# Cytoplasmic fraction proteome of mouse C2C12 myoblasts after Psme3 knockdown versus control siRNA

PSME3 (PA28γ) is a predominantly nuclear proteasome activator that also has proteasome-independent roles in cell migration and myoblast differentiation. Mouse C2C12 myoblasts were treated with siRNA against Psme3 or a control siRNA against luciferase, fractionated, and the cytoplasmic fraction was compared by label-free mass spectrometry.

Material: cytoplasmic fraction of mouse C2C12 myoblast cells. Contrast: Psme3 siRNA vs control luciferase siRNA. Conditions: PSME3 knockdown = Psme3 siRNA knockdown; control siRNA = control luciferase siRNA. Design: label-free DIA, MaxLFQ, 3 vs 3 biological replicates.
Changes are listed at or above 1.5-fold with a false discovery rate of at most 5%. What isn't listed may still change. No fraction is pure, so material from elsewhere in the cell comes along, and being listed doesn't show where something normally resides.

Of 6833 proteins compared, none was higher and 2 lower in “PSME3 knockdown” than in “control siRNA”.

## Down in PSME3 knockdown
{"Gene": "Psme3", "Accession": "P61290", "Protein name": "Proteasome activator complex subunit 3", "Factor": "14x", "Same direction in": "3/3"}
{"Gene": "Ganab", "Accession": "Q8BHN3", "Protein name": "Neutral alpha-glucosidase AB", "Factor": "2x", "Same direction in": "3/3"}

Besides PSME3 itself, neutral alpha-glucosidase AB, the catalytic subunit of ER glucosidase II that trims glycans on newly made glycoproteins, is the one protein reported to fall. No protein was found to rise.